**CCT7 – T-complex protein 1 subunit eta in Bos taurus**

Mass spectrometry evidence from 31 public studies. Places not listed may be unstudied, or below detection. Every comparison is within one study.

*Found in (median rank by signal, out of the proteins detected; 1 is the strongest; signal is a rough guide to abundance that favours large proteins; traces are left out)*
MDBK cells: no. 110 of 3100 (1 study)
MDBK cells (Bos taurus with Caprine alphaherpesvirus 1): no. 110 of 3100 (1 study)
peripheral blood lymphocytes: no. 100 of 1900 (1 study)
rumen epithelium: no. 180 of 3000 (1 study)
8-12 cell embryo: no. 150 of 1600 (1 study)
arcuate nucleus: no. 260 of 4300 (1 study)
blastocyst: no. 210 of 2200 (2 studies, 190 to 220)
myoblasts: no. 330 of 4800 (1 study)
kidney: no. 350 of 5200 (1 study)
endometrial epithelial cells: no. 200 of 1700 (1 study)
anterior pituitary: no. 320 of 3800 (1 study)
embryo: no. 230 of 1700 (1 study)
sperm: no. 260 of 1700 (3 studies, 240 to 420)
4-6 cell embryo: no. 270 of 1600 (1 study)
testis: no. 470 of 4400 (1 study)
granulosa cells: no. 480 of 4100 (1 study)
corpus luteum: no. 320 of 1700 (1 study)
cerebral cortex: no. 270 of 1200 (1 study)
oocytes: no. 240 of 700 (2 studies, 210 to 270)
cumulus cells: no. 520 of 2100 (1 study)
milk somatic cells: no. 590 of 1500 (1 study)
submandibular gland: no. 860 of 3100 (1 study)
skeletal muscle: no. 530 of 940 (1 study)
soft palate epithelial cells (Bos taurus with Foot-and-mouth disease virus): no. 1000 of 2400 (1 study)

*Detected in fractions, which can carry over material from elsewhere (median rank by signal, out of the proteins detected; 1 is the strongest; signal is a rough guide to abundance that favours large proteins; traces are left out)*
BL20 cells, extracellular vesicles (Bos taurus with Theileria annulata): no. 49 of 810 (1 study)
lens cortex, insoluble fraction: no. 130 of 1200 (1 study)
seminal plasma, extracellular vesicles: no. 150 of 1800 (1 study)
liver, membranes: no. 250 of 1000 (1 study)
fetal bovine serum, small extracellular vesicles: no. 230 of 800 (1 study)
uterine fluid, extracellular vesicles: no. 450 of 1600 (2 studies, 330 to 570)

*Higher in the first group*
heat inactivation after EV depletion vs heat inactivation before EV depletion — small extracellular vesicles isolated by ultracentrifugation from foetal bovine serum — 1.5× (n=3)

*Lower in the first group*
conventional differentiation medium vs undifferentiated myoblasts in myoblast medium — primary bovine myoblast lines derived from skeletal muscle and expanded in culture — 1.4× (n=2)